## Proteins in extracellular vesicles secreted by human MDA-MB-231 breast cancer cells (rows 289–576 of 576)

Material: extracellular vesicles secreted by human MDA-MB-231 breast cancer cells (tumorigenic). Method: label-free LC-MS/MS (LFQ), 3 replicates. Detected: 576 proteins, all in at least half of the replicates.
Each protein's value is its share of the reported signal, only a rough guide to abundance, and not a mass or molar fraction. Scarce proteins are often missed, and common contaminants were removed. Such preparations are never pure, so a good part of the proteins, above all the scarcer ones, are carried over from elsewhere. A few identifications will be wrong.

Ras-related protein Rab-14 (RAB14): 0.055%; Large neutral amino acids transporter small subunit 1 (SLC7A5): 0.055%; Malate dehydrogenase, mitochondrial (MDH2): 0.054%; Cullin-associated NEDD8-dissociated protein 1 (CAND1): 0.054%; Coactosin-like protein (COTL1): 0.053%; Plasminogen activator inhibitor 1 (SERPINE1): 0.053%; Large ribosomal subunit protein uL4 (RPL4): 0.053%; Threonine--tRNA ligase 1, cytoplasmic (TARS1): 0.053%; Actin-related protein 2 (ACTR2): 0.052%; Mucin-1 (MUC1): 0.052%; Stalled ribosome sensor GCN1 (GCN1): 0.051%; Stress-induced-phosphoprotein 1 (STIP1): 0.051%; Urokinase plasminogen activator surface receptor (PLAUR): 0.051%; Ubiquitin-conjugating enzyme E2 D2 (UBE2D2/UBE2D3): 0.051%; Large ribosomal subunit protein uL14 (RPL23): 0.05%; Neuropilin-1 (NRP1): 0.05%; Dihydropyrimidinase-related protein 2 (DPYSL2): 0.049%; Putative protein FAM10A4 (ST13P4/ST13/ST13P5): 0.049%; Heat shock 70 kDa protein 4 (HSPA4): 0.049%; Fatty acid synthase (FASN): 0.049%; Actin-related protein 2/3 complex subunit 2 (ARPC2): 0.049%; Small ribosomal subunit protein eS12 (RPS12): 0.049%; 6-phosphogluconate dehydrogenase, decarboxylating (PGD): 0.048%; Copine-3 (CPNE3): 0.048%; Spectrin beta chain, non-erythrocytic 1 (SPTBN1): 0.048%; Synaptosomal-associated protein 23 (SNAP23): 0.048%; Rho-related GTP-binding protein RhoG (RHOG): 0.047%; Disintegrin and metalloproteinase domain-containing protein 10 (ADAM10): 0.047%; Eukaryotic initiation factor 4A-I (EIF4A1): 0.047%; Transaldolase (TALDO1): 0.047%.
Tetraspanin-4 (TSPAN4): 0.047%; Guanine nucleotide-binding protein G(q) subunit alpha (GNAQ): 0.046%; Cytoplasmic FMR1-interacting protein 1 (CYFIP1): 0.046%; Proteasome subunit alpha type-3 (PSMA3): 0.046%; Syntaxin-binding protein 3 (STXBP3): 0.046%; Tenascin (TNC): 0.046%; Peripheral plasma membrane protein CASK (CASK): 0.046%; Amyloid-beta precursor protein (APP): 0.045%; Equilibrative nucleoside transporter 1 (SLC29A1): 0.045%; Actin-related protein 3 (ACTR3): 0.045%; Eukaryotic translation initiation factor 2 subunit 3B (EIF2S3B/EIF2S3): 0.044%; Phosphoglucomutase-1 (PGM1): 0.044%; Protein disulfide-isomerase A6 (PDIA6): 0.044%; Small ribosomal subunit protein uS5 (RPS2): 0.043%; Septin-7 (SEPTIN7/SEPTIN14): 0.043%; EH domain-containing protein 4 (EHD4): 0.042%; Glycogen phosphorylase, brain form (PYGB): 0.042%; Mucin-5B (MUC5B): 0.042%; F-actin-capping protein subunit beta (CAPZB): 0.042%; Polypyrimidine tract-binding protein 1 (PTBP1): 0.042%; Proteasome subunit alpha type-7 (PSMA7/PSMA8): 0.042%; Glycine--tRNA ligase (GARS1): 0.041%; Metalloproteinase inhibitor 3 (TIMP3): 0.041%; Carbonyl reductase [NADPH] 1 (CBR1): 0.041%; Peroxiredoxin-5, mitochondrial (PRDX5): 0.041%; Eukaryotic translation initiation factor 2 subunit 1 (EIF2S1): 0.041%; Prostaglandin F2 receptor negative regulator (PTGFRN): 0.041%; Serine/threonine-protein kinase mTOR (MTOR): 0.041%, found in 2 of 3; Adenine phosphoribosyltransferase (APRT): 0.04%; Obg-like ATPase 1 (OLA1): 0.04%.
Large ribosomal subunit protein uL15 (RPL27A): 0.04%, found in 2 of 3; Tryptophan--tRNA ligase, cytoplasmic (WARS1): 0.04%; Peptidyl-prolyl cis-trans isomerase B (PPIB): 0.039%, found in 2 of 3; Ras-related protein Rab-35 (RAB35): 0.039%; Actin-related protein 2/3 complex subunit 4 (ARPC4): 0.039%; Alpha-soluble NSF attachment protein (NAPA): 0.039%; Eukaryotic translation initiation factor 3 subunit F (EIF3F): 0.039%; Coronin-1C (CORO1C): 0.039%; Large ribosomal subunit protein eL8 (RPL7A): 0.038%; Plexin-B2 (PLXNB2): 0.038%; Small ribosomal subunit protein eS26 (RPS26/RPS26P11): 0.038%; Junction plakoglobin (JUP): 0.038%; Poly(rC)-binding protein 2 (PCBP2/PCBP3): 0.037%; Radixin (RDX): 0.037%; Rab GDP dissociation inhibitor alpha (GDI1): 0.037%; Trophoblast glycoprotein (TPBG): 0.037%; Clathrin light chain A (CLTA): 0.037%; Mitogen-activated protein kinase 1 (MAPK1): 0.036%; Annexin A11 (ANXA11): 0.036%; Peroxidasin homolog (PXDN): 0.036%; Integrin beta-3 (ITGB3): 0.036%; Urokinase-type plasminogen activator (PLAU): 0.036%; Leukotriene A-4 hydrolase (LTA4H): 0.036%; Na(+)/H(+) exchange regulatory cofactor NHE-RF1 (NHERF1): 0.036%; Poliovirus receptor (PVR): 0.035%; Proteasome activator complex subunit 2 (PSME2): 0.035%, found in 2 of 3; Y-box-binding protein 1 (YBX1): 0.035%; CCN family member 1 (CCN1): 0.035%, found in 2 of 3; Spermidine synthase (SRM): 0.034%; Large ribosomal subunit protein uL11 (RPL12): 0.034%.
Choline transporter-like protein 2 (SLC44A2): 0.034%; Large ribosomal subunit protein eL22 (RPL22): 0.034%; Small ribosomal subunit protein eS28 (RPS28): 0.034%, found in 2 of 3; MTOR-associated protein MEAK7 (MEAK7): 0.034%, found in 2 of 3; CYFIP-related Rac1 interactor B (CYRIB): 0.034%; UTP--glucose-1-phosphate uridylyltransferase (UGP2): 0.033%; Calpain-1 catalytic subunit (CAPN1): 0.032%; LIM and SH3 domain protein 1 (LASP1): 0.032%; Small ribosomal subunit protein uS3 (RPS3): 0.032%; Insulin-like growth factor-binding protein 7 (IGFBP7): 0.032%; Proliferation-associated protein 2G4 (PA2G4): 0.032%; Dynein light chain roadblock-type 1 (DYNLRB1/DYNLRB2): 0.031%; Putative hydrolase DDAH2 (DDAH2): 0.031%; Perilipin-3 (PLIN3): 0.031%; Endothelial cell-selective adhesion molecule (ESAM): 0.031%; EH domain-containing protein 2 (EHD2): 0.031%; Serine/threonine-protein phosphatase 2A 56 kDa regulatory subunit delta isoform (PPP2R5D): 0.031%; Immunoglobulin superfamily member 8 (IGSF8): 0.03%; Protein lifeguard 3 (TMBIM1): 0.029%; Ubiquitin carboxyl-terminal hydrolase 5 (USP5): 0.029%; Fructose-bisphosphate aldolase C (ALDOC): 0.029%, found in 2 of 3; Protein scribble homolog (SCRIB): 0.029%, found in 2 of 3; Tax1-binding protein 3 (TAX1BP3): 0.029%; Calcyclin-binding protein (CACYBP): 0.029%; Small ribosomal subunit protein eS8 (RPS8): 0.029%, found in 2 of 3; Cystatin-B (CSTB): 0.029%, found in 2 of 3; Lysosome-associated membrane glycoprotein 2 (LAMP2): 0.029%, found in 2 of 3; Proteasome subunit alpha type-1 (PSMA1): 0.028%; Platelet-activating factor acetylhydrolase IB subunit alpha1 (PAFAH1B3): 0.028%; Tetraspanin-14 (TSPAN14): 0.028%.
Calnexin (CANX): 0.028%; Beta-casein (CSN2): 0.028%; Tyrosine-protein kinase Yes (YES1/SRC): 0.027%; Sodium bicarbonate cotransporter 3 (SLC4A7): 0.027%; Tubulin alpha-1A chain (TUBA1A/TUBA3D/TUBA3C/…): 0.027%; Band 4.1-like protein 2 (EPB41L2): 0.027%; Claudin domain-containing protein 1 (CLDND1): 0.027%; Extended synaptotagmin-1 (ESYT1): 0.027%; Dynactin subunit 2 (DCTN2): 0.027%; 26S proteasome non-ATPase regulatory subunit 12 (PSMD12): 0.026%; Protein lin-7 homolog C (LIN7C): 0.026%; Heterogeneous nuclear ribonucleoprotein D0 (HNRNPD): 0.026%, found in 2 of 3; Coatomer subunit gamma-1 (COPG1/COPG2): 0.026%; Dipeptidyl peptidase 3 (DPP3): 0.025%; Na(+)/H(+) exchange regulatory cofactor NHE-RF2 (NHERF2): 0.025%, found in 2 of 3; Ephrin type-B receptor 2 (EPHB2): 0.024%; Creatine kinase U-type, mitochondrial (CKMT1A): 0.024%, found in 2 of 3; Phosphatidylinositol 4-kinase alpha (PI4KA): 0.024%; RuvB-like 1 (RUVBL1): 0.024%; Vacuolar protein sorting-associated protein 37B (VPS37B): 0.024%; Cysteine and glycine-rich protein 1 (CSRP1): 0.024%; Glutaredoxin-1 (GLRX): 0.023%; 26S proteasome non-ATPase regulatory subunit 2 (PSMD2): 0.023%; Vacuolar protein sorting-associated protein 26A (VPS26A): 0.023%; Eukaryotic translation initiation factor 4H (EIF4H): 0.023%, found in 2 of 3; ADP-sugar pyrophosphatase (NUDT5): 0.022%; Desmoglein-2 (DSG2): 0.022%; Vesicle-associated membrane protein 3 (VAMP3): 0.022%; PDZ domain-containing protein GIPC1 (GIPC1): 0.022%; Aminopeptidase B (RNPEP): 0.022%.
Annexin A7 (ANXA7): 0.022%; ATP-dependent 6-phosphofructokinase, platelet type (PFKP): 0.021%; Small ribosomal subunit protein uS4 (RPS9): 0.021%; Ras-related protein Rab-5B (RAB5B): 0.021%, found in 2 of 3; Serine/threonine-protein kinase OSR1 (OXSR1): 0.021%; SERPINE1 mRNA-binding protein 1 (SERBP1): 0.02%; Xaa-Pro dipeptidase (PEPD): 0.02%; Heterogeneous nuclear ribonucleoproteins C1/C2 (HNRNPC/HNRNPCL4/HNRNPCL1/…): 0.02%; Large ribosomal subunit protein uL30 (RPL7): 0.02%, found in 2 of 3; Protein disulfide-isomerase A3 (PDIA3): 0.02%; Alanine--tRNA ligase, cytoplasmic (AARS1): 0.02%; Proteasome subunit beta type-3 (PSMB3): 0.02%; Small ribosomal subunit protein RACK1 (RACK1): 0.02%; Disintegrin and metalloproteinase domain-containing protein 17 (ADAM17): 0.02%; Kinesin-1 heavy chain (KIF5B): 0.02%; Ras-related protein Rab-8A (RAB8A): 0.02%; Complement C3 (C3): 0.02%; Alpha-centractin (ACTR1A): 0.02%; Large ribosomal subunit protein uL1 (RPL10A): 0.02%, found in 2 of 3; Importin subunit alpha-1 (KPNA2): 0.019%; Small ribosomal subunit protein uS2 (RPSA/RPSA2): 0.019%; Metallothionein-1X (MT1X): 0.019%; Palmitoyltransferase ZDHHC5 (ZDHHC5): 0.019%; Platelet-activating factor acetylhydrolase IB subunit beta (PAFAH1B1): 0.018%, found in 2 of 3; Charged multivesicular body protein 4b (CHMP4B): 0.018%, found in 2 of 3; High mobility group protein HMG-I/HMG-Y (HMGA1): 0.018%; Glutathione hydrolase 5 proenzyme (GGT5): 0.018%, found in 2 of 3; Coatomer subunit beta (COPB1): 0.017%; Vacuolar protein sorting-associated protein 28 homolog (VPS28): 0.017%; CKLF-like MARVEL transmembrane domain-containing protein 7 (CMTM7): 0.017%, found in 2 of 3.
Vasodilator-stimulated phosphoprotein (VASP): 0.017%; Disintegrin and metalloproteinase domain-containing protein 9 (ADAM9): 0.017%; DnaJ homolog subfamily A member 1 (DNAJA1): 0.017%, found in 2 of 3; Core histone macro-H2A.1 (MACROH2A1): 0.017%, found in 2 of 3; Proteasome subunit beta type-6 (PSMB6): 0.016%, found in 2 of 3; Disco-interacting protein 2 homolog B (DIP2B): 0.016%, found in 2 of 3; EF-hand domain-containing protein D2 (EFHD2): 0.016%, found in 2 of 3; Eukaryotic translation initiation factor 3 subunit B (EIF3B): 0.016%; Tumor susceptibility gene 101 protein (TSG101): 0.016%; Flotillin-2 (FLOT2): 0.016%, found in 2 of 3; Ran-specific GTPase-activating protein (RANBP1): 0.016%, found in 2 of 3; Eukaryotic translation initiation factor 3 subunit E (EIF3E): 0.015%; Transferrin receptor protein 1 (TFRC): 0.015%, found in 2 of 3; Anthrax toxin receptor 2 (ANTXR2): 0.015%; Unconventional myosin-Ib (MYO1B): 0.015%, found in 2 of 3; Stomatin (STOM): 0.015%; Inorganic pyrophosphatase (PPA1): 0.014%, found in 2 of 3; BRO1 domain-containing protein BROX (BROX): 0.014%, found in 2 of 3; Ras-related protein Rab-13 (RAB13): 0.014%, found in 2 of 3; Aldo-keto reductase family 1 member B1 (AKR1B1): 0.014%, found in 2 of 3; 5-hydroxymethyl-dUMP N-hydrolase (DNPH1): 0.014%; Heterogeneous nuclear ribonucleoprotein K (HNRNPK): 0.014%; Y-box-binding protein 3 (YBX3): 0.014%; Large ribosomal subunit protein eL34 (RPL34): 0.013%, found in 2 of 3; Large ribosomal subunit protein uL3 (RPL3/RPL3L): 0.013%, found in 2 of 3; Staphylococcal nuclease domain-containing protein 1 (SND1): 0.013%; 26S proteasome regulatory subunit 8 (PSMC5): 0.013%; Small ribosomal subunit protein eS4, X isoform (RPS4X/RPS4Y2): 0.013%, found in 2 of 3; Laminin subunit gamma-2 (LAMC2): 0.013%; Multivesicular body subunit 12A (MVB12A): 0.013%, found in 2 of 3.
Junctional adhesion molecule A (F11R): 0.013%, found in 2 of 3; Large ribosomal subunit protein eL13 (RPL13): 0.013%, found in 2 of 3; Hypoxanthine-guanine phosphoribosyltransferase (HPRT1): 0.012%, found in 2 of 3; Disks large homolog 1 (DLG1): 0.012%, found in 2 of 3; Sarcoplasmic/endoplasmic reticulum calcium ATPase 2 (ATP2A2/ATP2A3): 0.012%, found in 2 of 3; Proton-coupled zinc antiporter SLC30A1 (SLC30A1): 0.012%, found in 2 of 3; 26S proteasome non-ATPase regulatory subunit 11 (PSMD11): 0.012%; Microtubule-associated protein 4 (MAP4): 0.012%, found in 2 of 3; Polyadenylate-binding protein 1 (PABPC1/PABPC3): 0.012%; IST1 homolog (IST1): 0.012%, found in 2 of 3; ATP-dependent RNA helicase DDX3X (DDX3X/DDX3Y): 0.012%; Flotillin-1 (FLOT1): 0.012%, found in 2 of 3; Stathmin (STMN1): 0.012%; S-phase kinase-associated protein 1 (SKP1): 0.012%, found in 2 of 3; Importin-9 (IPO9): 0.012%, found in 2 of 3; 26S proteasome regulatory subunit 6A (PSMC3): 0.011%; Farnesyl pyrophosphate synthase (FDPS): 0.011%, found in 2 of 3; Large ribosomal subunit protein uL22 (RPL17): 0.011%, found in 2 of 3; Plakophilin-2 (PKP2): 0.011%; Voltage-gated monoatomic cation channel TMEM109 (TMEM109): 0.01%, found in 2 of 3; Ras-related protein Rab-27B (RAB27B): 0.01%; Heat shock protein beta-1 (HSPB1): 0.01%; Septin-10 (SEPTIN10): 0.01%, found in 2 of 3; 26S proteasome non-ATPase regulatory subunit 1 (PSMD1): 0.0099%; Collagen alpha-1(XII) chain (COL12A1): 0.0099%, found in 2 of 3; Tumor necrosis factor alpha-induced protein 2 (TNFAIP2): 0.0099%, found in 2 of 3; Aspartate--tRNA ligase, cytoplasmic (DARS1): 0.0098%, found in 2 of 3; Melanoma-associated antigen D2 (MAGED2): 0.0098%; Collagen alpha-2(VI) chain (COL6A2): 0.0096%; Cell cycle control protein 50A (TMEM30A): 0.0096%.
Bifunctional glutamate/proline--tRNA ligase (EPRS1): 0.0095%; Tubulin alpha-4A chain (TUBA4A): 0.0094%, found in 2 of 3; Afadin (AFDN): 0.0093%, found in 2 of 3; Glucosidase 2 subunit beta (PRKCSH): 0.0091%, found in 2 of 3; Protein diaphanous homolog 1 (DIAPH1): 0.009%; Vesicle-associated membrane protein 8 (VAMP8): 0.0089%; Calcium-binding protein 39 (CAB39): 0.0089%, found in 2 of 3; AP-1 complex subunit beta-1 (AP1B1): 0.0089%, found in 2 of 3; Opioid growth factor receptor (OGFR): 0.0087%; Protein kinase C alpha type (PRKCA): 0.0086%, found in 2 of 3; Programmed cell death protein 5 (PDCD5): 0.0083%, found in 2 of 3; Rho-related GTP-binding protein RhoF (RHOF): 0.0082%, found in 2 of 3; Charged multivesicular body protein 2a (CHMP2A): 0.0079%; Fatty acid-binding protein 5 (FABP5): 0.0078%, found in 2 of 3; Lipolysis-stimulated lipoprotein receptor (LSR): 0.0077%; Tetraspanin-6 (TSPAN6): 0.0075%; Large ribosomal subunit protein eL28 (RPL28): 0.0072%, found in 2 of 3; Adapter molecule crk (CRK): 0.0069%; Density-regulated protein (DENR): 0.0066%, found in 2 of 3; Ubiquitin carboxyl-terminal hydrolase 14 (USP14): 0.0062%, found in 2 of 3; Serine/threonine-protein kinase 10 (STK10): 0.0059%, found in 2 of 3; Isocitrate dehydrogenase [NADP] cytoplasmic (IDH1): 0.0059%, found in 2 of 3; Interferon-induced protein with tetratricopeptide repeats 3 (IFIT3): 0.0056%, found in 2 of 3; Ras-related protein Rab-32 (RAB32): 0.0056%; FERM domain-containing protein 8 (FRMD8): 0.0055%; Arginine--tRNA ligase, cytoplasmic (RARS1): 0.0053%, found in 2 of 3; Adenosine 5'-monophosphoramidase HINT3 (HINT3): 0.0052%, found in 2 of 3; 3'(2'),5'-bisphosphate nucleotidase 1 (BPNT1): 0.0051%, found in 2 of 3; 1-phosphatidylinositol 4,5-bisphosphate phosphodiesterase beta-3 (PLCB3): 0.0048%, found in 2 of 3; Peptidyl-prolyl cis-trans isomerase FKBP3 (FKBP3): 0.0046%, found in 2 of 3.
Calcium/calmodulin-dependent protein kinase type II subunit delta (CAMK2D): 0.0046%; Exocyst complex component 4 (EXOC4): 0.0045%; Vacuolar protein sorting-associated protein 4B (VPS4B): 0.0038%; RuvB-like 2 (RUVBL2): 0.0037%, found in 2 of 3; Multidrug resistance-associated protein 1 (ABCC1): 0.0035%, found in 2 of 3; Exocyst complex component 8 (EXOC8): 0.0034%; Sprouty-related, EVH1 domain-containing protein 1 (SPRED1): 0.0034%, found in 2 of 3; Eukaryotic initiation factor 4A-III (EIF4A3): 0.0033%, found in 2 of 3; Kynureninase (KYNU): 0.0033%, found in 2 of 3; Eukaryotic translation initiation factor 4 gamma 2 (EIF4G2): 0.0033%, found in 2 of 3; E3 ubiquitin-protein ligase CHIP (STUB1): 0.003%, found in 2 of 3; Eukaryotic translation initiation factor 4B (EIF4B): 0.0029%; RalBP1-associated Eps domain-containing protein 1 (REPS1): 0.0026%, found in 2 of 3; Paxillin (PXN): 0.0023%, found in 2 of 3; Caveolae-associated protein 2 (CAVIN2): 0.0017%, found in 2 of 3; Nuclear ubiquitous casein and cyclin-dependent kinase substrate 1 (NUCKS1): 0.0016%, found in 2 of 3; Dedicator of cytokinesis protein 9 (DOCK9): 0.0016%, found in 2 of 3; Reticulophagy regulator 3 (RETREG3): 0.0015%, found in 2 of 3.